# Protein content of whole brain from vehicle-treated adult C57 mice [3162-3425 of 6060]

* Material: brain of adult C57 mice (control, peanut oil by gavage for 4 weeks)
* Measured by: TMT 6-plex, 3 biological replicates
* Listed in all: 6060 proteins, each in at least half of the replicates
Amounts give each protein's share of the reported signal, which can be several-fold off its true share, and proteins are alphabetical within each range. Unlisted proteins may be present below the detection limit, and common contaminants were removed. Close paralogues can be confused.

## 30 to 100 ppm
gene	accession	description
Ablim3	Q69ZX8	Actin-binding LIM protein 3
Adam10	O35598	Disintegrin and metalloproteinase domain-containing protein 10
Adrm1	Q9JKV1	Proteasomal ubiquitin receptor ADRM1
Agfg2	Q80WC7	Arf-GAP domain and FG repeat-containing protein 2
Agpat3	Q9D517	1-acyl-sn-glycerol-3-phosphate acyltransferase gamma
Agps	Q8C0I1	Alkyldihydroxyacetonephosphate synthase, peroxisomal
Agtpbp1	Q641K1	Cytosolic carboxypeptidase 1
Akt1s1	Q9D1F4	Proline-rich AKT1 substrate 1
Amer2	Q8CCJ4	APC membrane recruitment protein 2
Ankrd17	Q99NH0	Ankyrin repeat domain-containing protein 17
Ano10	Q8BH79	Anoctamin-10
Apbb1	Q9QXJ1	Amyloid beta precursor protein binding family B member 1
Aprt	P08030	Adenine phosphoribosyltransferase
Arhgdib	Q61599	Rho GDP-dissociation inhibitor 2
Arhgef6	Q8K4I3	Rho guanine nucleotide exchange factor 6
Arid1a	A2BH40	AT-rich interactive domain-containing protein 1A
Arl15	Q8BGR6	ADP-ribosylation factor-like protein 15
Arl6ip1	Q9JKW0	ADP-ribosylation factor-like protein 6-interacting protein 1
Armc1	Q9D7A8	Armadillo repeat-containing protein 1
Arpin	Q9D0A3	Arpin
Atad1	Q9D5T0	Outer mitochondrial transmembrane helix translocase
Atg4c	Q811C2	Cysteine protease ATG4C
Atg5	Q99J83	Autophagy protein 5
Atp12a	Q9Z1W8	Potassium-transporting ATPase alpha chain 2
Bckdhb	Q6P3A8	2-oxoisovalerate dehydrogenase subunit beta, mitochondrial
Bnip1	Q6QD59	Vesicle transport protein SEC20
Bpnt2	Q80V26	Golgi-resident adenosine 3',5'-bisphosphate 3'-phosphatase
Brinp2	Q6DFY8	BMP/retinoic acid-inducible neural-specific protein 2
Bzw2	Q91VK1	eIF5-mimic protein 1
C1ql3/C1ql2	Q9ESN4	Complement C1q-like protein 3
C1qtnf4	Q8R066	Complement C1q tumor necrosis factor-related protein 4
Cacng2	O88602	Voltage-dependent calcium channel gamma-2 subunit
Camk2n1	Q6QWF9	Calcium/calmodulin-dependent protein kinase II inhibitor 1
Carhsp1	Q9CR86	Calcium-regulated heat stable protein 1
Ccdc43	Q9CR29	Coiled-coil domain-containing protein 43
Cdc23	Q8BGZ4	Cell division cycle protein 23 homolog
Cdc73	Q8JZM7	Parafibromin
Cdh6	P97326	Cadherin-6
Cfap36	Q8C6E0	Cilia- and flagella-associated protein 36
Chn1	Q91V57	N-chimaerin
Cldnd1	Q9CQX5	Claudin domain-containing protein 1
Clic1	Q9Z1Q5	Chloride intracellular channel protein 1
Cnnm1	Q0GA42	Metal transporter CNNM1
Cnot3	Q8K0V4	CCR4-NOT transcription complex subunit 3
Cnpy3	Q9DAU1	Protein canopy homolog 3
Coa6	Q8BGD8	Cytochrome c oxidase assembly factor 6 homolog
Col4a2	P08122	Collagen alpha-2(IV) chain
Commd9	Q8K2Q0	COMM domain-containing protein 9
Coq5	Q9CXI0	2-methoxy-6-polyprenyl-1,4-benzoquinol methylase, mitochondrial
Creld2	Q9CYA0	Protein disulfide isomerase Creld2
Cryzl1	Q921W4	Quinone oxidoreductase-like protein 1
Cxadr	P97792	Coxsackievirus and adenovirus receptor homolog
Dazap1	Q9JII5	DAZ-associated protein 1
Dcaf7	P61963	DDB1- and CUL4-associated factor 7
Ddhd1	Q80YA3	Phospholipase DDHD1
Ddi2	A2ADY9	Protein DDI1 homolog 2
Ddx21	Q9JIK5	Nucleolar RNA helicase 2
Dennd1a	Q8K382	DENN domain-containing protein 1A
Dgkd	E9PUQ8	Diacylglycerol kinase delta
Dnajb2	Q9QYI5	DnaJ homolog subfamily B member 2
Dnajb5	O89114	DnaJ homolog subfamily B member 5
Dpcd	Q8BPA8	Protein DPCD
Dph5	Q9CWQ0	Diphthine methyl ester synthase
Dync2h1	Q45VK7	Cytoplasmic dynein 2 heavy chain 1
Dynlrb1	P62627	Dynein light chain roadblock-type 1
Ecsit	Q9QZH6	Evolutionarily conserved signaling intermediate in Toll pathway, mitochondrial
Efnb2	P52800	Ephrin-B2
Efr3a	Q8BG67	Protein EFR3 homolog A
Eif1b	Q9CXU9	Eukaryotic translation initiation factor 1b
Elp2	Q91WG4	Elongator complex protein 2
Ephb1	Q8CBF3	Ephrin type-B receptor 1
Erlec1	Q8VEH8	Endoplasmic reticulum lectin 1
Ero1a	Q8R180	ERO1-like protein alpha
Exoc6	Q8R313	Exocyst complex component 6
Faim2	Q8K097	Protein lifeguard 2
Fam114a2	Q8VE88	Protein FAM114A2
Fbxl20	Q9CZV8	F-box/LRR-repeat protein 20
Fbxo7	Q3U7U3	F-box only protein 7
Fbxw11	Q5SRY7	F-box/WD repeat-containing protein 11
Fen1	P39749	Flap endonuclease 1
Fhip2a	Q8CDM8	FHF complex subunit HOOK interacting protein 2A
Fhit	O89106	Bis(5'-adenosyl)-triphosphatase
Fmr1	P35922	Fragile X messenger ribonucleoprotein 1
Fn1	P11276	Fibronectin
Gabra3	P26049	Gamma-aminobutyric acid receptor subunit alpha-3
Galk2	Q68FH4	N-acetylgalactosamine kinase
Gba1	P17439	Lysosomal acid glucosylceramidase
Gcdh	Q60759	Glutaryl-CoA dehydrogenase, mitochondrial
Gfm2	Q8R2Q4	Ribosome-releasing factor 2, mitochondrial
Gng4	P50153	Guanine nucleotide-binding protein G(I)/G(S)/G(O) subunit gamma-4
Gopc	Q8BH60	Golgi-associated PDZ and coiled-coil motif-containing protein
Gpc6	Q9R087	Glypican-6
Gpkow	Q56A08	G-patch domain and KOW motifs-containing protein
Gpx1	P11352	Glutathione peroxidase 1
Grip1	Q925T6	Glutamate receptor-interacting protein 1
Hdac5	Q9Z2V6	Histone deacetylase 5
Hdgfl3	Q9JMG7	Hepatoma-derived growth factor-related protein 3
Hist1h2ap/Hist1h2ao/Hist1h2an/…	C0HKE9	Histone H2A type 1-P
Hmgn5	Q9JL35	High mobility group nucleosome-binding domain-containing protein 5
Hspa12b	Q9CZJ2	Heat shock 70 kDa protein 12B
Hypk	Q9CR41	Huntingtin-interacting protein K
Impdh1	P50096	Inosine-5'-monophosphate dehydrogenase 1
Isca1	Q9D924	Iron-sulfur cluster assembly 1 homolog, mitochondrial
Isyna1	Q9JHU9	Inositol-3-phosphate synthase 1
Itga6	Q61739	Integrin alpha-6
Itgb2	P11835	Integrin beta-2
Itm2b	O89051	Integral membrane protein 2B
Iws1	Q8C1D8	Protein IWS1 homolog
Kcnj3	P63250	G protein-activated inward rectifier potassium channel 1
Kctd8	Q50H33	BTB/POZ domain-containing protein KCTD8
Kiaa1671	Q8BRV5	Uncharacterized protein KIAA1671
Kndc1	Q0KK55	Kinase non-catalytic C-lobe domain-containing protein 1
Kras	P32883	GTPase KRas
Lactb2	Q99KR3	Endoribonuclease LACTB2
Lamp2	P17047	Lysosome-associated membrane glycoprotein 2
Ldah	Q8BVA5	Lipid droplet-associated hydrolase
Lemd3	Q9WU40	Inner nuclear membrane protein Man1
Limd2	Q8BGB5	LIM domain-containing protein 2
Lrrc40	Q9CRC8	Leucine-rich repeat-containing protein 40
Lrrc8b	Q5DU41	Volume-regulated anion channel subunit LRRC8B
Lsm12	Q9D0R8	Protein LSM12
Lsm2	O35900	U6 snRNA-associated Sm-like protein LSm2
Lsm4	Q9QXA5	U6 snRNA-associated Sm-like protein LSm4
Lysmd1	Q9D0E3	LysM and putative peptidoglycan-binding domain-containing protein 1
Lysmd2	Q9D7V2	LysM and putative peptidoglycan-binding domain-containing protein 2
Macrod1	Q922B1	ADP-ribose glycohydrolase MACROD1
Map4k2	Q61161	Mitogen-activated protein kinase kinase kinase kinase 2
Mark4	Q8CIP4	MAP/microtubule affinity-regulating kinase 4
Mboat7	Q8CHK3	Membrane-bound acylglycerophosphatidylinositol O-acyltransferase MBOAT7
Mcam	Q8R2Y2	Cell surface glycoprotein MUC18
Mctp1	E9PV86	Multiple C2 and transmembrane domain-containing protein 1
Mettl26	Q9DCS2	Methyltransferase-like 26
Mif	P34884	Macrophage migration inhibitory factor
Mrpl1	Q99N96	Large ribosomal subunit protein uL1m
Mrpl45	Q9D0Q7	Large ribosomal subunit protein mL45
Mrpl58	Q8R035	Large ribosomal subunit protein mL62
Mrpl9	Q99N94	Large ribosomal subunit protein bL9m
Mrps22	Q9CXW2	Small ribosomal subunit protein mS22
Mrps31	Q61733	Small ribosomal subunit protein mS31
Mrps34	Q9JIK9	Small ribosomal subunit protein mS34
Mterf2	Q8BKY8	Transcription termination factor 2, mitochondrial
Mtmr6	Q8VE11	Phosphatidylinositol-3,5-bisphosphate 3-phosphatase MTMR6
Mtmr7	Q9Z2C9	Phosphatidylinositol-3-phosphate phosphatase MTMR7
Mtpn	P62774	Myotrophin
Mvb12b	Q6KAU4	Multivesicular body subunit 12B
Mydgf	Q9CPT4	Myeloid-derived growth factor
Ndufaf1	Q9CWX2	Complex I intermediate-associated protein 30, mitochondrial
Nemf	Q8CCP0	Ribosome quality control complex subunit NEMF
Nkiras1	Q8CEC5	NF-kappa-B inhibitor-interacting Ras-like protein 1
Nnt	Q61941	NAD(P) transhydrogenase, mitochondrial
Nqo1	Q64669	NAD(P)H dehydrogenase [quinone] 1
Nrbp2	Q91V36	Nuclear receptor-binding protein 2
Nrn1	Q8CFV4	Neuritin
Nudt21	Q9CQF3	Cleavage and polyadenylation specificity factor subunit 5
Nup35	Q8R4R6	Nucleoporin NUP35
Nutf2	P61971	Nuclear transport factor 2
Ogfrl1	Q8VE52	Opioid growth factor receptor-like protein 1
Optn	Q8K3K8	Optineurin
Osbp2	Q5QNQ6	Oxysterol-binding protein 2
Pafah1b3	Q61205	Platelet-activating factor acetylhydrolase IB subunit alpha1
Parva	Q9EPC1	Alpha-parvin
Pbxip1	Q3TVI8	Pre-B-cell leukemia transcription factor-interacting protein 1
Pds5a	Q6A026	Sister chromatid cohesion protein PDS5 homolog A
Pex5	O09012	Peroxisomal targeting signal 1 receptor
Pgam2	O70250	Phosphoglycerate mutase 2
Phaf1	Q922R1	Phagosome assembly factor 1
Phospho1	Q8R2H9	Phosphoethanolamine/phosphocholine phosphatase
Phpt1	Q9DAK9	14 kDa phosphohistidine phosphatase
Pik3r2	O08908	Phosphatidylinositol 3-kinase regulatory subunit beta
Pja2	Q80U04	E3 ubiquitin-protein ligase Praja-2
Plcxd3	Q8BLJ3	PI-PLC X domain-containing protein 3
Ppp2r2d	Q925E7	Serine/threonine-protein phosphatase 2A 55 kDa regulatory subunit B delta isoform
Ppp4c	P97470	Serine/threonine-protein phosphatase 4 catalytic subunit
Prex2	Q3LAC4	Phosphatidylinositol 3,4,5-trisphosphate-dependent Rac exchanger 2 protein
Prune2	Q52KR3	Protein prune homolog 2
Psph	Q99LS3	Phosphoserine phosphatase
Ptgfrn	Q9WV91	Prostaglandin F2 receptor negative regulator
Ptpn1	P35821	Tyrosine-protein phosphatase non-receptor type 1
Ptprt	Q99M80	Receptor-type tyrosine-protein phosphatase T
Pts	Q9R1Z7	6-pyruvoyl tetrahydrobiopterin synthase
Q8C3W1	Q8C3W1	Uncharacterized protein C1orf198 homolog
Rab15	Q8K386	Ras-related protein Rab-15
Rab22a	P35285	Ras-related protein Rab-22A
Rad23a	P54726	UV excision repair protein RAD23 homolog A
Rbm39	Q8VH51	RNA-binding protein 39
Rbm5	Q91YE7	RNA-binding protein 5
Rcan1	Q9JHG6	Calcipressin-1
Rhob	P62746	Rho-related GTP-binding protein RhoB
Ric8a	Q3TIR3	Chaperone Ric-8A
Rictor	Q6QI06	Rapamycin-insensitive companion of mTOR
Rimoc1	Q8BR90	RAB7A-interacting MON1-CCZ1 complex subunit 1
Rmc1	Q8VC42	Regulator of MON1-CCZ1 complex
Rmdn1	Q9DCV4	Regulator of microtubule dynamics protein 1
Rnf123	Q5XPI3	E3 ubiquitin-protein ligase RNF123
Robo1	O89026	Roundabout homolog 1
Rpl35	Q6ZWV7	Large ribosomal subunit protein uL29
Rpl36a	P83882	Large ribosomal subunit protein eL42
Rtn4ip1	Q924D0	NAD(P)H oxidoreductase RTN4IP1, mitochondrial
Rufy2	Q8R4C2	RUN and FYVE domain-containing protein 2
Scfd2	Q8BTY8	Sec1 family domain-containing protein 2
Scpep1	Q920A5	Retinoid-inducible serine carboxypeptidase
Scrib	Q80U72	Protein scribble homolog
Sdhaf2	Q8C6I2	Succinate dehydrogenase assembly factor 2, mitochondrial
Serac1	Q3U213	Protein SERAC1
Serpina1d	Q00897	Alpha-1-antitrypsin 1-4
Serpina3n	Q91WP6	Serine protease inhibitor A3N
Sin3a	Q60520	Paired amphipathic helix protein Sin3a
Slc14a1	Q8VHL0	Urea transporter 1
Slc23a2	Q9EPR4	Solute carrier family 23 member 2
Slc25a10	Q9QZD8	Mitochondrial dicarboxylate carrier
Slc38a3	Q9DCP2	Sodium-coupled neutral amino acid transporter 3
Slc4a8	Q8JZR6	Electroneutral sodium bicarbonate exchanger 1
Slc7a5	Q9Z127	Large neutral amino acids transporter small subunit 1
Slc7a8	Q9QXW9	Large neutral amino acids transporter small subunit 2
Smarca4	Q3TKT4	SWI/SNF-related matrix-associated actin-dependent regulator of chromatin subfamily A member 4
Smarcd1	Q61466	SWI/SNF-related matrix-associated actin-dependent regulator of chromatin subfamily D member 1
Sncb	Q91ZZ3	Beta-synuclein
Sntb2	Q61235	Beta-2-syntrophin
Snx15	Q91WE1	Sorting nexin-15
Sorcs3	Q8VI51	VPS10 domain-containing receptor SorCS3
Sparc	P07214	SPARC
Sqstm1	Q64337	Sequestosome-1
Stat5b/Stat5a	P42232	Signal transducer and activator of transcription 5B
Stk11	Q9WTK7	Serine/threonine-protein kinase STK11
Stum	Q0VBF8	Protein stum homolog
Sumo3	Q9Z172	Small ubiquitin-related modifier 3
Syngr3	Q8R191	Synaptogyrin-3
Syt11	Q9R0N3	Synaptotagmin-11
Syt6	Q9R0N8	Synaptotagmin-6
Tbc1d10a	P58802	TBC1 domain family member 10A
Tbce	Q8CIV8	Tubulin-specific chaperone E
Thoc2	B1AZI6	THO complex subunit 2
Tiam2	Q6ZPF3	Rho guanine nucleotide exchange factor TIAM2
Timm29	Q8BGX2	Mitochondrial import inner membrane translocase subunit Tim29
Tmed2	Q9R0Q3	Transmembrane emp24 domain-containing protein 2
Tmeff2	Q9QYM9	Tomoregulin-2
Tmem214	Q8BM55	Transmembrane protein 214
Tmem87a	Q8BXN9	Transmembrane protein 87A
Tmem9b	Q9JJR8	Transmembrane protein 9B
Tnfaip8l3	Q3TBL6	Tumor necrosis factor alpha-induced protein 8-like protein 3
Tprg1l	Q9DBS2	Tumor protein p63-regulated gene 1-like protein
Tra2a	Q6PFR5	Transformer-2 protein homolog alpha
Trappc11	B2RXC1	Trafficking protein particle complex subunit 11
Trappc2l	Q9JME7	Trafficking protein particle complex subunit 2-like protein
Trappc6b	Q9D289	Trafficking protein particle complex subunit 6B
Ttc3	O88196	E3 ubiquitin-protein ligase TTC3
Tusc3	Q8BTV1	Dolichyl-diphosphooligosaccharide--protein glycosyltransferase subunit TUSC3
Tyro3	P55144	Tyrosine-protein kinase receptor TYRO3
Ubash3b	Q8BGG7	Ubiquitin-associated and SH3 domain-containing protein B
Ube3b	Q9ES34	Ubiquitin-protein ligase E3B
Ube4a	E9Q735	Ubiquitin conjugation factor E4 A
Ubxn7	Q6P5G6	UBX domain-containing protein 7
Ufc1	Q9CR09	Ubiquitin-fold modifier-conjugating enzyme 1
Unc5a	Q8K1S4	Netrin receptor UNC5A
Unc5c	O08747	Netrin receptor UNC5C
Vta1	Q9CR26	Vacuolar protein sorting-associated protein VTA1 homolog
Wasf2	Q8BH43	Actin-binding protein WASF2
Yars2	Q8BYL4	Tyrosine--tRNA ligase, mitochondrial
Yes1	Q04736	Tyrosine-protein kinase Yes
Ythdf3	Q8BYK6	YTH domain-containing family protein 3
Znf326	O88291	DBIRD complex subunit ZNF326
Znf330	Q922H9	Zinc finger protein 330
Zw10	O54692	Centromere/kinetochore protein zw10 homolog
Zyx	Q62523	Zyxin